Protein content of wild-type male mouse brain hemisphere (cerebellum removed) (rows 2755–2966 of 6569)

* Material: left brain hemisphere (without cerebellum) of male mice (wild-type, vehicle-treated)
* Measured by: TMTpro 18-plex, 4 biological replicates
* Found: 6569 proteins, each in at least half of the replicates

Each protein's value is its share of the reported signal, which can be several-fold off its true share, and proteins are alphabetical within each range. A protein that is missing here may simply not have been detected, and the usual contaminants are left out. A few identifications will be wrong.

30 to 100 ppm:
Aacs; Acat2; Acp1; Acp6; Adgrg1; Agfg2; Agpat4; Ap3s2; Arhgap12; Atg7; Atrx; Bag4; Baz1b; Begain; Bltp1; C1qa; Cav1; Cbx1; Ccdc51; Cdh11; Cdkn1b; Cdkn2aip; Cetn2; Cfdp1; Chga; Chmp1a; Chn1.
Clic6; Cmtm5; Cmtr1; Copg1; Cops7a; Cops7b; Copz1; Coq9; Cpeb3; Cpox; Crbn; Csnk1a1; Ctnnbl1; Ctsl; Dcaf7; Ddhd1; Dhodh; Dhrs7b; Dkc1; Dpp8; Eif2b3; Eif2b4; Eif2b5; Elavl3; Elp3; Elp4; Emb.
Emc2; Emc7; Eml4; Esyt2; Exoc6; Fabp7; Fads2; Fam171a1; Fgf1; Fhl2; Fnta; Fubp3; Gatm; Gbf1; Gde1; Gfus; Ggps1; Gnai3; Gpc1; Grik2; Hbs1l; Hcn2; Hmgcs1; Hycc2; Idi1; Jakmip1; Jph3.
Katnb1; Kcnip4; Khdrbs3; Klhl22; Krt18; Lrrfip1; Lsm14b; Lypla1; Lypla2; Lysmd2; Lzic; Lzts3; Manf; Map2k7; Mcf2l; Mcts1/Mcts2; Micos13; Mlf2; Mrps27; Mrps31; Mrps35; Mrps5; Msi2; Mta1; Mtfr1l; Mtmr7; Mto1.
Mylk; Nacad; Ncoa7; Ndufa11; Ndufb6; Nlgn4l; Nqo2; Nrbp2; Nudcd1; Nudt5; Nudt9; Nup205; Nup214; Ogfr; Pafah1b3; Palmd; Parva; Pcm1; Pcsk2; Pepd; Pfdn5; Pigt; Pisd; Pitpnm3; Poldip3; Ppat; Ppox.
Ppp4r4; Preb; Prickle2; Prkab2; Prkar1b; Psmb2; Ptgds; Ptpn9; Pycr3; Rab15; Rab23; Rab24; Rab5c; Rae1; Rasal2; Rbm12; Rbm8a; Rgs12; Rnps1; Rpl36a; Rpl38; Rps26; Rragb; Rundc3a; Sardh; Scarb2; Scn2b.
Sec16a; Serpina3k; Serpinh1; Shc3; Skic8; Slc38a3; Slitrk5; Smcr8; Snx16; Snx18; Sphkap; Spon1; Ssbp1; Ssr1; Sv2c; Syngr1; Synj2bp; Syt17; Tbc1d17; Tbk1; Tenm1; Them6; Tiam2; Timm29; Tiprl; Tkfc; Tmed4.
Tmem63b; Tmod1; Tomm40l; Trappc3; Trip12; Trpm3; Trpv2; Tsr2; Tuba1b; Tubg1; Txndc12; Ube2h; Ube4b; Ufc1; Upf2; Uqcc1; Usp31; Washc1; Yars2; Zc3h15; Zdhhc5; Zfyve1; Znf326.